**Sptlc2, Serine palmitoyltransferase 2, Mus musculus [P97363]**

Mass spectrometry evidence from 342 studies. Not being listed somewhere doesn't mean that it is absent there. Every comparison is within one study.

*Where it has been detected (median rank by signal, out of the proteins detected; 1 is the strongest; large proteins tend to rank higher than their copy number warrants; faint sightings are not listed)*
• N9 microglia — #650 of 6300 (1 study)
• colon epithelium (Mus musculus with Citrobacter rodentium) — #680 of 6300 (1 study)
• lung neutrophils — #590 of 4200 (1 study)
• gastric epithelial cells — #690 of 4400 (1 study)
• frontal cortex — #720 of 4200 (1 study)
• liver endothelial cells — #780 of 4100 (1 study)
• colon epithelial cells — #910 of 4700 (5 studies, 670 to 1100)
• liver sinusoidal endothelial cells — #1200 of 6500 (1 study)
• B16 cells — #1100 of 5600 (1 study)
• intestinal epithelial cells — #1300 of 7300 (1 study)
• ileum — #1300 of 6100 (1 study)
• intestinal crypt (Paneth cell-enriched) — #540 of 1000 (1 study)
• preosteoclasts — #1300 of 5600 (1 study)
• intestinal villus — #570 of 1000 (1 study)
• proximal colon — #1400 of 5900 (1 study)
• alveolar macrophages — #1200 of 4000 (1 study)
• pancreatic cancer cells — #1600 of 7100 (1 study)
• pulmonary artery smooth muscle cells — #900 of 2200 (1 study)
• LLC cells — #1400 of 5500 (1 study)
• distal colon — #1500 of 6000 (1 study)
• MutuDC cells — #1600 of 6400 (1 study)
• C2C12 cells — #1500 of 6100 (2 studies, 1200 to 1900)
• liver-recruited macrophages — #1300 of 4600 (1 study)
• small intestine — #1500 of 6000 (2 studies, 1300 to 1800)
• B16-F10 cells — #1800 of 7400 (1 study)
• dorsal root ganglion — #1800 of 7900 (3 studies, 1400 to 3300)
• cortical astrocytes — #1700 of 6500 (1 study)
• γδT17 cells — #1600 of 6100 (1 study)
• subcutaneous white adipose tissue — #1800 of 7100 (2 studies, 340 to 3300)
• jejunum — #1900 of 7600 (2 studies, 1400 to 2400)
• Hoxb8-derived neutrophils — #1400 of 3900 (1 study)
• spinal cord macrophages — #2000 of 8400 (1 study)
• peritoneal mast cells — #1500 of 4700 (1 study)
• glomeruli — #2200 of 9700 (1 study)
• IMG microglial cells — #2000 of 7700 (2 studies, 1800 to 2200)
• macrophages — #1700 of 5500 (2 studies)
• MH22a cells — #1800 of 6300 (1 study)
• hepatoma cells — #2200 of 8600 (1 study)
• bone marrow-derived macrophages — #1600 of 4300 (12 studies, middle half 1400 to 2000)
• lung — #1900 of 6300 (14 studies, middle half 1800 to 2500)
• pancreatic cancer organoids — #1700 of 5100 (1 study)
• intestinal organoids — #1800 of 5300 (2 studies, 1400 to 2200)
• lung fibroblasts — #2100 of 7100 (1 study)
• neocortex — #1800 of 5100 (1 study)
• large intestine — #2100 of 7300 (1 study)
• cancer-associated fibroblasts — #1900 of 5500 (1 study)
• mast cells — #2000 of 6600 (1 study)
• Th2 cells — #2100 of 7200 (2 studies, 1700 to 2500)
• bone marrow monocytes — #1600 of 4100 (1 study)
• small intestine epithelium — #1700 of 4200 (2 studies, 1200 to 2200)
• bone marrow-derived dendritic cells (Mus musculus with Murine coronavirus) — #1300 of 2600 (1 study)
• NIH-3T3 cells — #2100 of 6800 (2 studies, 2100 to 2200)
• lung tumor — #1900 of 5500 (1 study)
• MEF cells — #1900 of 5100 (1 study)
• cytotoxic T cells — #2100 of 6600 (5 studies, 1800 to 2200)
• splenic red pulp macrophages — #2100 of 6400 (1 study)
• LM3 cells — #2000 of 5800 (1 study)
• lung adenocarcinoma cells — #2000 of 5500 (1 study)
• podocytes — #2000 of 5500 (2 studies, 1700 to 2300)
• BV-2 cells — #2100 of 6200 (3 studies, 2000 to 2200)
• iKras PDAC cells — #1900 of 5100 (1 study)
• kidney tubules — #2100 of 6100 (2 studies, 2000 to 2200)
• bone marrow-derived dendritic cells — #1400 of 2600 (1 study)
• immortalized macrophages — #1900 of 4900 (1 study)
• Hoxb8-derived macrophages — #2000 of 5100 (2 studies, 1700 to 2300)
• MIN6 cells — #2500 of 8300 (1 study)
• tenocytes — #2200 of 6200 (1 study)
• bEnd.3 cells — #2000 of 5300 (2 studies, 2000 to 2100)
• granulosa cells — #1600 of 3200 (1 study)
• TtT/GF cells — #1200 of 2000 (1 study)
• brain endothelial cells — #2000 of 4900 (4 studies, 1900 to 3600)
• lymph node fibroblastic reticular cells — #1500 of 2800 (1 study)
• colon — #1900 of 4400 (8 studies, middle half 1800 to 2200)
• J774A.1 cells — #2200 of 5900 (1 study)
• alveolar type 2 cells — #1800 of 3700 (1 study)
• sperm — #1900 of 4200 (1 study)
• cultured microglia — #2400 of 7000 (1 study)
• ML-1 cells — #2400 of 7000 (1 study)
• glomerular endothelial cells — #1900 of 4000 (1 study)
• intestine — #2600 of 7600 (3 studies, 1300 to 3900)
• kidney glomerulus — #2800 of 8800 (1 study)
• E0771 cells — #2300 of 6000 (1 study)
• osteoclasts — #1700 of 3400 (1 study)
• skin fibroblasts — #2200 of 5400 (1 study)
• embryonic fibroblasts — #2400 of 6500 (18 studies, middle half 2000 to 3100)
• kidney medullary cells — #1900 of 4200 (1 study)
• paw skin — #2500 of 6900 (2 studies, 1800 to 3300)
• NCU10K cells — #1800 of 3600 (1 study)
• Y1 cells — #1800 of 3400 (1 study)
• blood progenitor cells — #2800 of 8300 (1 study)
• mesangial cells — #1800 of 3500 (1 study)
• calvarial osteoblasts — #2200 of 4800 (1 study)
• peritoneal macrophages — #2600 of 6800 (1 study)
• fibroblasts — #2500 of 6400 (2 studies, 1700 to 3300)
• spermatocytes — #2600 of 7000 (1 study)
• AML cells — #2400 of 5600 (1 study)
• natural killer cells — #2100 of 4600 (2 studies, 2000 to 2300)
• pericytes — #2300 of 5000 (1 study)
• colon (Mus musculus with Citrobacter rodentium) — #2200 of 4700 (1 study)
• T cells — #2600 of 6800 (2 studies, 2400 to 2900)
• stomach — #2800 of 7700 (3 studies, 1600 to 2900)
• bone marrow-derived macrophages (Mus musculus with Mycobacterium avium) — #1500 of 2100 (1 study)
• T-cell blasts — #2100 of 4100 (1 study)
• synovial fluid cells — #1800 of 3100 (1 study)
• CD8+ T cells — #2700 of 6700 (11 studies, middle half 2400 to 3200)
• embryonic stem cells — #2300 of 5100 (20 studies, middle half 1900 to 2700)
• cecum — #2100 of 4200 (1 study)
• Hoxb8 progenitor cells — #2300 of 4800 (1 study)
• glomerulus — #2100 of 4100 (2 studies)
• spermatogonia — #2500 of 5900 (2 studies, 2300 to 2800)
• bone marrow — #2900 of 7600 (2 studies, 2300 to 3400)
• activated B cells — #2900 of 7800 (2 studies, 2700 to 3200)
• spleen B cells — #2600 of 5900 (2 studies, 2500 to 2700)
• saliva — #1800 of 2700 (1 study)
• peritoneal exudate cells — #2300 of 4700 (1 study)
• small cell lung cancer cells — #2600 of 5700 (1 study)
• blood basophils — #2100 of 3700 (1 study)
• naive CD4+ T cells — #2300 of 4500 (1 study)
• RAW264.7 cells — #2500 of 5300 (3 studies, 2100 to 3300)
• gastruloids — #2400 of 5000 (1 study)
• CD4+ T cells — #2900 of 7100 (5 studies, 2100 to 4100)
• BMA3.1A7 cells — #2600 of 5500 (1 study)
• embryo — #2600 of 5700 (1 study)
• retinal progenitor cells — #2400 of 4700 (1 study)
• mini-oocytes — #2700 of 6000 (1 study)
• hematopoietic progenitor cells — #2900 of 6600 (1 study)
• hepatocytes — #3000 of 7100 (2 studies, 2900 to 3100)
• KP-1 cells — #2200 of 3600 (1 study)
• bone marrow inflammatory monocytes — #3000 of 6700 (1 study)
• B cells — #2800 of 6000 (3 studies, 1900 to 3200)
• reprogrammed hepatocytes — #2300 of 3800 (1 study)
• lineage-negative bone marrow cells — #2300 of 4000 (1 study)
• gonadal adipose tissue — #3000 of 6400 (1 study)
• bone marrow neutrophils — #2300 of 4000 (3 studies, 1700 to 2700)
• Ba/F3 cells — #2800 of 5300 (2 studies, 2200 to 3300)
• kidney — #3000 of 6000 (15 studies, middle half 1800 to 3300)
• mIMCD-3 cells — #2800 of 5100 (2 studies, 2400 to 3100)
• spinal cord neural stem cells — #2800 of 5400 (1 study)
• round spermatids — #3300 of 7000 (1 study)
• cardiac outflow tract — #3100 of 6200 (1 study)
• immortalized bone marrow-derived macrophages — #3100 of 6300 (1 study)
• primary myoblasts — #2800 of 5000 (2 studies, 2200 to 3300)
• pluripotent stem cells — #3300 of 7000 (1 study)
• NSC-34 cells — #3100 of 6300 (1 study)
• microglia — #3300 of 7000 (5 studies, 1300 to 5100)
• sciatic nerve — #3200 of 6700 (4 studies, 1700 to 4000)
• preCFU-E bone marrow progenitors — #2600 of 4400 (1 study)
• spleen — #3500 of 7800 (8 studies, middle half 3200 to 4500)
• cortical neurons (Mus musculus with West Nile virus) — #2900 of 4800 (1 study)
• anterior presomitic mesoderm — #3600 of 7500 (1 study)
• pancreatic islets — #3800 of 8500 (2 studies, 3600 to 4000)
• blood myeloid cells — #3200 of 6000 (1 study)
• somites — #3600 of 7500 (1 study)
• preMegE bone marrow progenitors — #2700 of 4200 (1 study)
• ovary — #3400 of 6900 (2 studies, 2800 to 4100)
• KPK cells — #2500 of 3700 (1 study)
• activated CD4+ T cells — #2900 of 4800 (1 study)
• head — #3200 of 5800 (1 study)
• CLU177 cells — #2700 of 4100 (1 study)
• testis — #3600 of 7200 (5 studies, 1900 to 4700)
• thalamus — #4000 of 8800 (1 study)
• gonadal white adipocytes — #3700 of 7600 (1 study)
• blastocyst — #3100 of 5100 (2 studies, 2500 to 3600)
• forebrain — #3800 of 7600 (1 study)
• posterior presomitic mesoderm — #3800 of 7400 (1 study)
• liver — #3400 of 6200 (27 studies, middle half 2700 to 4200)
• brain — #3900 of 7800 (7 studies, 3100 to 6200)
• lymph node T cells — #3700 of 7000 (1 study)
• bone marrow pro/pre-B cells — #2900 of 4200 (1 study)
• pancreatic epithelial cells — #3300 of 5400 (1 study)
• striatum — #4200 of 8800 (1 study)
• embryo head — #3900 of 7400 (1 study)
• pelvis — #3600 of 6100 (1 study)
• primary neurons — #4500 of 9200 (1 study)
• activated splenocytes — #3400 of 5000 (1 study)
• marginal zone B cells — #3300 of 4900 (1 study)
• splenic marginal zone B cells — #3300 of 4900 (1 study)
• cortical neurons — #3700 of 5900 (2 studies, 2900 to 4400)
• Th17 cells — #3700 of 6000 (1 study)
• thymus — #4300 of 8000 (1 study)
• CGR8 cells — #3800 of 6000 (1 study)
• prefrontal cortex — #4000 of 6200 (1 study)
• femur — #4200 of 6200 (1 study)
• forearm bone — #4300 of 6400 (1 study)
• thoracic aorta — #4800 of 7900 (1 study)
• pancreas — #4700 of 7400 (2 studies, 4500 to 4900)
• Hepa 1-6 cells — #4800 of 7800 (1 study)
• cerebral cortex — #4900 of 7900 (2 studies, 4800 to 5000)
• skeletal muscle — #4900 of 7500 (2 studies, 4300 to 5500)
• spinal cord stem cell cultures — #5000 of 7700 (1 study)
• muscle stem cells — #4700 of 6900 (1 study)
• hippocampus — #5400 of 8400 (1 study)
• visceral adipose tissue — #5600 of 8700 (1 study)
• hippocampal neurons — #5400 of 8000 (1 study)
• subcutaneous adipose tissue — #5600 of 8700 (1 study)

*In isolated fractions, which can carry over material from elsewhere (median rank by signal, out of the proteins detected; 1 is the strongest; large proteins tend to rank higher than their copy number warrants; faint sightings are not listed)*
• lung, extracellular vesicles — #80 of 2600 (1 study)
• placenta, extracellular vesicles — #100 of 1200 (1 study)
• intestine, integral membranes — #240 of 1900 (1 study)
• B16-F10 cells, protein aggregates — #220 of 1400 (1 study)
• lung, nuclear extract — #540 of 7400 (1 study)
• lung, integral membranes — #440 of 2200 (1 study)
• bone marrow, membranes — #900 of 8500 (1 study)
• adipocytes, extracellular vesicles — #450 of 1800 (1 study)
• small intestinal epithelial cells, membranes — #1000 of 6400 (1 study)
• J774 macrophages, light membranes — #790 of 3100 (1 study)
• mesothelial cells, membranes — #1300 of 6000 (1 study)
• brain microvessels, microvascular fragments — #1800 of 9100 (1 study)
• C2C12 cells, cytoplasm — #1700 of 6900 (1 study)
• liver, nuclear extract — #1700 of 6500 (1 study)

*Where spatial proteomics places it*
• endoplasmic reticulum — cortical neurons, kidney
• endoplasmic reticulum and golgi apparatus — E14TG2a cells

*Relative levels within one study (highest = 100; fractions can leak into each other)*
• kidney 100, liver 61, brain 41
• BV-2 cells 100, cultured microglia 73, microglia 30
• kidney 100, liver 54, brain 44
• small intestine 100, stomach 93, lung 75, large intestine 66, down to subcutaneous white adipose tissue 38
• paw skin 100, dorsal root ganglion 92, sciatic nerve 26, dorsal spinal cord 20
• fractions of 4T1 cells: motile vesicles 100, 2800 g pellet 98, blebbisomes 80, large extracellular vesicles 29, down to small extracellular vesicles 4

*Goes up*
• blastocyst vs full-grown oocyte [blastocysts from C57BL/6J female x PWK/PhJ male mice, cultured in vitro from 8-cell embryos vs full-grown oocytes of C57BL/6J female mice]: quantified only in Blastocyst (n=2)
• Compound 27 Elovl1 inhibitor (5 days) vs vehicle [cytoplasmic fraction of bone marrow cells from INR leukemic mice co-cultured with bone marrow endothelial cells]: 1.7-fold (n=3)
• CD3/CD28 activation for 48 h vs non-stimulated, empty vector [primary CD4+ T cells from mice transduced with an empty vector]: 1.7-fold (n=4)
• DSS colitis day 80 vs healthy [decellularized extracellular matrix of colon from mice]: 2-fold (n=5)
• wild-type C. rodentium-attached cells (6 dpi) vs uninfected [EpCAM+ colonic epithelial cells sorted from distal colon of C57BL/6 mice]: 1.3-fold (n=3)
• CRM12 C. rodentium-attached cells (6 dpi) vs uninfected [EpCAM+ colonic epithelial cells sorted from distal colon of C57BL/6 mice]: 1.4-fold (n=3)
• CYLD-deficient vs wild-type, day 3 of reprogramming [mouse embryonic fibroblasts and early iPSC colonies during reprogramming with Yamanaka factors]: 1.8-fold (n=3)
• CYLD-deficient vs wild-type, day 4 of reprogramming [mouse embryonic fibroblasts and early iPSC colonies during reprogramming with Yamanaka factors]: 1.6-fold (n=3)
• medium from Atg7 knockout adipocytes vs medium from wild type adipocytes, both on high-fat diet [medium conditioned for 24 h by gonadal white adipose tissue adipocytes from high-fat-diet-fed mice]: 1.6-fold (n=4)
• transverse aortic constriction (7 days) vs sham surgery (7 days) [heart tissue of adult mice]: 1.7-fold (n=4)
• day 4 neutrophils vs day 0 progenitors, control cells [neutrophils differentiated from mouse Hoxb8 cells for 4 days vs mouse Hoxb8 cell-derived progenitors, before differentiation]: 2.4-fold (n=3)
• Pam3CSK4 priming then transfected Kdo2-lipid A vs untreated [immortalized bone-marrow-derived macrophages from mice]: 1.9-fold (n=3)
• Pam3CSK4 priming then transfected lipid IVa vs untreated [immortalized bone-marrow-derived macrophages from mice]: 2.5-fold (n=3)
• wild-type Citrobacter rodentium infection vs uninfected [intestinal epithelial cells isolated from the colon of mice]: 1.3-fold (n=2)
• unilateral ureteral obstruction vs sham operation [kidney of adult mice]: 4.9-fold (n=5)
• ischemia-reperfusion injury vs sham, both on control diet [kidney of male mice]: 1.6-fold (n=3)
• Pkd1nl/nl vs wild type [extracted fraction of kidneys from mice]: 6.2-fold (n=4)
• DEN-induced tumor vs saline-treated liver [mitochondria isolated from liver of adult C3H/HeJ mice]: 1.7-fold (n=8)
• CCl4 vs olive oil control [liver of male C57BL/6 mice]: 1.6-fold (n=3)
• hepatocyte Tsc1 knockout with RagA GTP vs wild type [livers of adult female mice after 24 h fasting]: 2.1-fold (n=4)
• hepatocyte-specific Atg7 knockout vs control [cytoplasmic fraction of livers from 3-month-old C57BL/6 mice]: 6.7-fold
• hepatocyte Atg7 knockout with p62 S351A vs control [cytoplasmic fraction of livers from 3-month-old C57BL/6 mice]: 3.6-fold
• hepatocyte Atg7 knockout with p62 T352A vs control [cytoplasmic fraction of livers from 3-month-old C57BL/6 mice]: 1.8-fold
• osmotic stress (sucrose 450 mosm/L, 24 h) vs control medium, both Bpgm knockdown [mouse embryonic fibroblast (MEF) cells]: 1.6-fold (n=5)
• cerulein-induced acute pancreatitis vs sham [pancreas of mice]: 1.6-fold (n=6)
• beta-cell Vps41 knockout vs floxed control [pancreatic islets of female mice]: 2-fold (n=3)
• Pkp2 conditional knockout vs control [right ventricle of mice]: 1.7-fold (n=5)
• imiquimod with vehicle gel vs vehicle gel only [back skin of adult mice]: 2.2-fold (n=6)

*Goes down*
• 4 weeks vs 1 week of age [brain of C57BL/6J mice]: 1.7-fold (n=9)
• DSS colitis day 10 vs healthy [decellularized extracellular matrix of colon from mice]: 1.5-fold (n=5)
• ZNG1 mutant vs wild type, both with Beng50 [cultured mouse cells with mutant ZNG1 vs cultured mouse cells with wild-type ZNG1]: 1.7-fold (n=4)
• NPLC0393 vs no NPLC0393, both with CCl4 [liver of male C57BL/6 mice]: 1.4-fold (n=3)
• 4 weeks vs 1 week of age [liver of C57BL/6J mice]: 1.6-fold (n=10)
• p62 T352A knock-in vs p62 wild type, both with hepatocyte Atg7 knockout [cytoplasmic fraction of livers from 3-month-old C57BL/6 mice]: 4-fold
• IgE and IL-4 vs untreated [cultured primary mouse mast cells]: 1.6-fold (n=4)
• monocytic MDSC vs TAM [purified monocytic myeloid-derived suppressor cells differentiated ex vivo from bone marrow of C57BL/6 mice vs ex vivo differentiated bone marrow-derived myeloid cells of C57BL/6 mice cultured in B16F0-MCSF conditioned medium]: 3.4-fold (n=3)
• 14-week-old vs 4-week-old females [sciatic nerve of C57BL/6J mice]: 1.9-fold (n=3)
• cligosiban vs vehicle gel, both with imiquimod [back skin of adult mice]: 1.5-fold (n=6)
• retinoic acid (36 h) vs untreated [in vitro cultured undifferentiated spermatogonia from mouse testis]: 1.4-fold (n=3)

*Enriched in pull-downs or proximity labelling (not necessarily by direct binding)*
• ATG7(2) pull-down vs empty vector pull-down [anti-FLAG pull-downs from Atg7 knockout mouse embryonic fibroblasts]: 2.4-fold (n=3)
• BirA*-LSD1 pull-down vs BirA*-NLS, before retinoic acid [streptavidin pull-downs from mouse embryonic stem cells stably expressing BirA* fusion proteins]: 3.1-fold (n=4)

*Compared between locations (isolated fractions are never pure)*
• MoVes vs small EVs [extracellular vesicles from mouse 4T1 breast cancer cells]: 26-fold higher (n=3)
• MoVes vs large EVs [extracellular vesicles from mouse 4T1 breast cancer cells]: 2.9-fold higher (n=3)
• brain capillary fraction vs whole brain lysate [Mus musculus]: 3.7-fold higher (n=4)
• isolated brain endothelial cells vs full brain tissue [Mus musculus]: 7.5-fold higher (n=4)
• dorsal spinal cord vs dorsal root ganglia [Mus musculus]: 4.6-fold lower (n=6)
• villi vs crypts, both pair-fed [Mus musculus]: 1.8-fold higher (n=7)
• kidney vs brain [Mus musculus]: 2.4-fold higher (n=2)
• kidney vs brain [Mus musculus]: 2.3-fold higher (n=2)
• liver vs brain [Mus musculus]: 1.5-fold higher (n=2)
• lung vs liver, ZT7 [Mus musculus nuclear extract]: 5-fold higher (n=3)
• lung vs liver, ZT10 [Mus musculus nuclear extract]: 4.7-fold higher (n=3)
• sorted mast cells vs total peritoneal exudate cells [Mus musculus]: 3-fold higher (n=6)
• TIS vs parental cell lysate [Mus musculus T-cell blasts]: 3.6-fold lower (n=3)